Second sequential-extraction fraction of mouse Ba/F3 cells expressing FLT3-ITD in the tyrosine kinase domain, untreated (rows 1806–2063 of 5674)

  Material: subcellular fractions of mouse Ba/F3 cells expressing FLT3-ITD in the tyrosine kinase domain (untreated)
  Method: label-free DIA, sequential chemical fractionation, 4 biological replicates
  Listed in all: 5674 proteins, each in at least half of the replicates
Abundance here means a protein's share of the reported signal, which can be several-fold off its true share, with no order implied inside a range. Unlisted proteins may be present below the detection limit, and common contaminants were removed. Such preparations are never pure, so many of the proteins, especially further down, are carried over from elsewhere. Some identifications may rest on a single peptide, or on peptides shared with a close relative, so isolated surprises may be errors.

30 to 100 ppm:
Gene	Description
3110082I17Rik	
A430005L14Rik	RIKEN cDNA A430005L14 gene
Acyp1	Acylphosphatase-1
Ahcyl1	S-adenosylhomocysteine hydrolase-like protein 1
Ak4	Adenylate kinase 4, mitochondrial
Aldh18a1	Delta-1-pyrroline-5-carboxylate synthase
Aldh9a1	4-trimethylaminobutyraldehyde dehydrogenase
Anapc5	Anaphase-promoting complex subunit 5
Ankfy1	Rabankyrin-5
Anxa3	Annexin A3
Anxa4	Annexin A4
Anxa6	Annexin A6
Ap2a2	AP-2 complex subunit alpha-2
Ap2s1	AP-2 complex subunit sigma
Arf5	ADP-ribosylation factor 5
Arid1b	AT-rich interactive domain-containing protein 1B
Arid2	AT-rich interactive domain-containing protein 2
Asph	Aspartyl/asparaginyl beta-hydroxylase
Asxl1	Polycomb group protein ASXL1
Atn1	Atrophin-1
Bag2	BAG family molecular chaperone regulator 2
Bag6	Large proline-rich protein BAG6
Bbx	HMG box transcription factor BBX
Bcl7b	B-cell CLL/lymphoma 7 protein family member B
Blmh	Bleomycin hydrolase
Bola2	BolA-like protein 2
Bop1	Ribosome biogenesis protein BOP1
Brca1	Breast cancer type 1 susceptibility protein homolog
Brd7	Bromodomain-containing protein 7
C3	Complement C3
Cad	Multifunctional protein CAD
Ccnt1	Cyclin-T1
Cdc20	Cell division cycle protein 20 homolog
Cdca8	Borealin
Cdk7	Cyclin-dependent kinase 7
Cdkn2aipnl	CDKN2AIP N-terminal-like protein
Cep170	Centrosomal protein of 170 kDa
Cfap20	Cilia- and flagella-associated protein 20
Chmp5	Charged multivesicular body protein 5
Cirbp	Cold-inducible RNA-binding protein
Ciz1	
Clasp1	CLIP-associating protein 1
Clic4	Chloride intracellular channel protein 4
Clip1	CAP-Gly domain-containing linker protein 1
Clns1a	Methylosome subunit pICln
Cmpk1	UMP-CMP kinase
Cmtm7	CKLF-like MARVEL transmembrane domain-containing protein 7
Cndp2	Cytosolic non-specific dipeptidase
Cnn2	Calponin-2
Cog5	Conserved oligomeric Golgi complex subunit 5
Col6a3	
Coro7	Coronin-7
Cript	Cysteine-rich PDZ-binding protein
Ctsc	Dipeptidyl peptidase 1
Daxx	Death domain-associated protein 6
Dhfr	Dihydrofolate reductase
Dhx36	ATP-dependent DNA/RNA helicase DHX36
Dhx38	
Diaph1	Protein diaphanous homolog 1
Diexf	
Dlst	Dihydrolipoyllysine-residue succinyltransferase component of 2-oxoglutarate dehydrogenase complex, mitochondrial
Dnajc21	DnaJ homolog subfamily C member 21
Dnajc7	DnaJ homolog subfamily C member 7
Dnmt3a	DNA (cytosine-5)-methyltransferase 3A
Dscr3	
Dsn1	Kinetochore-associated protein DSN1 homolog
Echs1	Enoyl-CoA hydratase, mitochondrial
Efhd2	EF-hand domain-containing protein D2
Efl1	Elongation factor-like GTPase 1
Eif1ax	Eukaryotic translation initiation factor 1A, X-chromosomal
Elf4	ETS-related transcription factor Elf-4
Elmsan1	
Eloa	Elongin-A
Elof1	Transcription elongation factor 1 homolog
Epx	Eosinophil peroxidase
Esf1	ESF1 homolog
Exoc1	Exocyst complex component 1
Exoc3	Exocyst complex component 3
Exoc5	Exocyst complex component 5
Exosc5	Exosome complex component RRP46
Exosc6	Exosome complex component MTR3
Exosc7	Exosome complex exonuclease RRP42
Fam133b	Protein FAM133B
Fbxo38	F-box only protein 38
Flii	Protein flightless-1 homolog
Gclm	Glutamate--cysteine ligase regulatory subunit
Gigyf2	GRB10-interacting GYF protein 2
Glb1	Beta-galactosidase
Glod4	Glyoxalase domain-containing protein 4
Gmfb	Glia maturation factor beta
Golga4	Golgin subfamily A member 4
Got1	Aspartate aminotransferase, cytoplasmic
Gsk3a	Glycogen synthase kinase-3 alpha
Gstp1	Glutathione S-transferase P 1
Gtf2a1	Transcription initiation factor IIA subunit 1
Gtf2h1	General transcription factor IIH subunit 1
Gtf3c2	General transcription factor 3C polypeptide 2
Hadhb	Trifunctional enzyme subunit beta, mitochondrial
Hcfc2	Host cell factor 2
Hip1r	Huntingtin-interacting protein 1-related protein
Hira	Protein HIRA
Hmg20a	High mobility group protein 20A
Hmg20b	SWI/SNF-related matrix-associated actin-dependent regulator of chromatin subfamily E member 1-related
Hnrnpa3	Heterogeneous nuclear ribonucleoprotein A3
Hspa4l	Heat shock 70 kDa protein 4L
Impa1	Inositol monophosphatase 1
Ipo4	Importin-4
Iqgap2	Ras GTPase-activating-like protein IQGAP2
Itpr2	Inositol 1,4,5-trisphosphate-gated calcium channel ITPR2
Jak1	Tyrosine-protein kinase JAK1
Jmjd1c	Probable JmjC domain-containing histone demethylation protein 2C
Jpt2	Jupiter microtubule associated homolog 2
Kdm5b	Lysine-specific demethylase 5B
Khdc4	KH homology domain-containing protein 4
Klf13	Krueppel-like factor 13
Kmt2c	Histone-lysine N-methyltransferase 2C
Larp4b	La-related protein 4B
Lnpep	Leucyl-cystinyl aminopeptidase
Lpxn	Leupaxin
Lrch1	Leucine-rich repeat and calponin homology domain-containing protein 1
Lsm1	U6 snRNA-associated Sm-like protein LSm1
Mapk3	Mitogen-activated protein kinase 3
Med11	Mediator of RNA polymerase II transcription subunit 11
Med20	Mediator of RNA polymerase II transcription subunit 20
Med6	Mediator of RNA polymerase II transcription subunit 6
Med9	Mediator of RNA polymerase II transcription subunit 9
Mef2d	Myocyte-specific enhancer factor 2D
Memo1	Protein MEMO1
Mettl14	N(6)-adenosine-methyltransferase non-catalytic subunit METTL14
Mlh1	DNA mismatch repair protein Mlh1
Msl1	Male-specific lethal 1 homolog
Mydgf	Myeloid-derived growth factor
Mysm1	Deubiquitinase MYSM1
Mzt2	Mitotic-spindle organizing protein 2
Naa40	N-alpha-acetyltransferase 40
Nat10	RNA cytidine acetyltransferase
Ncf1	Neutrophil cytosol factor 1
Ncoa5	Nuclear receptor coactivator 5
Necap2	Adaptin ear-binding coat-associated protein 2
Nip7	60S ribosome subunit biogenesis protein NIP7 homolog
Nmt2	Glycylpeptide N-tetradecanoyltransferase 2
Nsd3	Histone-lysine N-methyltransferase NSD3
Nsl1	Kinetochore-associated protein NSL1 homolog
Nsun5	28S rRNA (cytosine-C(5))-methyltransferase
Numb	Protein numb homolog
Nup214	Nuclear pore complex protein Nup214
Nup35	Nucleoporin NUP35
Ogg1	N-glycosylase/DNA lyase
Olfr293	
Os9	Protein OS-9
Otub1	Ubiquitin thioesterase OTUB1
Otud6b	Deubiquitinase OTUD6B
Parg	Poly(ADP-ribose) glycohydrolase
Parp2	Poly [ADP-ribose] polymerase 2
Parp3	Protein mono-ADP-ribosyltransferase PARP3
Parvb	Beta-parvin
Pbdc1	Protein PBDC1
Pcif1	mRNA (2'-O-methyladenosine-N(6)-)-methyltransferase
Pes1	Pescadillo homolog
Pfas	Phosphoribosylformylglycinamidine synthase
Pfdn4	
Phf3	
Pias4	E3 SUMO-protein ligase PIAS4
Pik3cg	Phosphatidylinositol 4,5-bisphosphate 3-kinase catalytic subunit gamma isoform
Plpbp	Pyridoxal phosphate homeostasis protein
Pmf1	Polyamine-modulated factor 1
Pogz	Pogo transposable element with ZNF domain
Pol	
Pola1	DNA polymerase alpha catalytic subunit
Pola2	DNA polymerase alpha subunit B
Pole3	DNA polymerase epsilon subunit 3
Polr2a	DNA-directed RNA polymerase II subunit RPB1
Ppm1g	Protein phosphatase 1G
Ppme1	Protein phosphatase methylesterase 1
Ppp1r12c	Protein phosphatase 1 regulatory subunit 12C
Ppp1r7	Protein phosphatase 1 regulatory subunit 7
Ppp2r1b	Serine/threonine-protein phosphatase 2A 65 kDa regulatory subunit A beta isoform
Prim1	DNA primase small subunit
Prim2	DNA primase large subunit
Prkar2a	cAMP-dependent protein kinase type II-alpha regulatory subunit
Psmd12	26S proteasome non-ATPase regulatory subunit 12
Psmd3	26S proteasome non-ATPase regulatory subunit 3
Psmd8	26S proteasome non-ATPase regulatory subunit 8
Pwwp3a	PWWP domain-containing DNA repair factor 3A
Pycr2	Pyrroline-5-carboxylate reductase 2
Rab21	Ras-related protein Rab-21
Rab33b	Ras-related protein Rab-33B
Rab8b	Ras-related protein Rab-8B
Rad18	E3 ubiquitin-protein ligase RAD18
Ranbp3	Ran-binding protein 3
Rfx1	MHC class II regulatory factor RFX1
Rfxap	Regulatory factor X-associated protein
Rhoa	Transforming protein RhoA
Rida	2-iminobutanoate/2-iminopropanoate deaminase
Rnf126	E3 ubiquitin-protein ligase RNF126
Rock1	Rho-associated protein kinase 1
Rps6ka1	Ribosomal protein S6 kinase alpha-1
Rrp12	RRP12-like protein
Rtf1	RNA polymerase-associated protein RTF1 homolog
S100a8	Protein S100-A8
Sap130	Histone deacetylase complex subunit SAP130
Sap30	Histone deacetylase complex subunit SAP30
Sdf2l1	Stromal cell-derived factor 2-like protein 1
Sec22b	Vesicle-trafficking protein SEC22b
Sec24d	
Selenbp1	Methanethiol oxidase
Sgf29	SAGA-associated factor 29
Sh3bgrl3	SH3 domain-binding glutamic acid-rich-like protein 3
Ska3	SKA complex subunit 3
Slu7	Pre-mRNA-splicing factor SLU7
Smarcad1	SWI/SNF-related matrix-associated actin-dependent regulator of chromatin subfamily A containing DEAD/H box 1
Smarcal1	SWI/SNF-related matrix-associated actin-dependent regulator of chromatin subfamily A-like protein 1
Sorbs1	Sorbin and SH3 domain-containing protein 1
Sox6	Transcription factor SOX-6
Spats2	Spermatogenesis-associated serine-rich protein 2
Srbd1	S1 RNA-binding domain-containing protein 1
Sri	Sorcin
Ssr1	Translocon-associated protein subunit alpha
Stub1	E3 ubiquitin-protein ligase CHIP
Stxbp5	Syntaxin-binding protein 5
Suclg1	Succinate--CoA ligase [ADP/GDP-forming] subunit alpha, mitochondrial
Suclg2	Succinate--CoA ligase [GDP-forming] subunit beta, mitochondrial
Suds3	Sin3 histone deacetylase corepressor complex component SDS3
Supt5h	Transcription elongation factor SPT5
Syf2	Pre-mRNA-splicing factor SYF2
Taok2	Serine/threonine-protein kinase TAO2
Tbc1d5	TBC1 domain family member 5
Tbl1xr1	F-box-like/WD repeat-containing protein TBL1XR1
Terf2	Telomeric repeat-binding factor 2
Thoc5	THO complex subunit 5 homolog
Tm9sf2	Transmembrane 9 superfamily member 2
Tmem263	Transmembrane protein 263
Tnpo3	Transportin-3
Tpd52	Tumor protein D52
Tsn	Translin
Ttf2	Transcription termination factor 2
Txndc5	Thioredoxin domain-containing protein 5
Txnip	Thioredoxin-interacting protein
Ubxn7	UBX domain-containing protein 7
Uhrf1bp1l	
Unc13d	Protein unc-13 homolog D
Utp4	U3 small nucleolar RNA-associated protein 4 homolog
Uxt	Protein UXT
Vcl	Vinculin
Virma	Protein virilizer homolog
Vps13c	Intermembrane lipid transfer protein VPS13C
Vps16	Vacuolar protein sorting-associated protein 16 homolog
Vps18	Vacuolar protein sorting-associated protein 18 homolog
Vps33a	Vacuolar protein sorting-associated protein 33A
Wdr43	WD repeat-containing protein 43
Wdr70	WD repeat-containing protein 70
Wdr83	WD repeat domain-containing protein 83
Xrn1	5'-3' exoribonuclease 1
Yju2	Splicing factor YJU2
Zc3h14	Zinc finger CCCH domain-containing protein 14
Zeb1	Zinc finger E-box-binding homeobox 1
Zfp217	
Zkscan3	Zinc finger protein with KRAB and SCAN domains 3